**Pyridoxic acid**

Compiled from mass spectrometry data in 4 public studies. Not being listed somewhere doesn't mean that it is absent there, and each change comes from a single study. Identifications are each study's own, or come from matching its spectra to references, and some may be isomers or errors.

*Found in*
- rumen liquid (Capreolus pygargus) — 1 study
- rumen liquid (Cervus nippon) — 1 study
- cultured cells (Escherichia coli) — 1 study
- U2OS cells (Homo sapiens) — 1 study
- rumen liquid (Ovis aries) — 1 study
- blood serum (Rattus norvegicus) — 1 study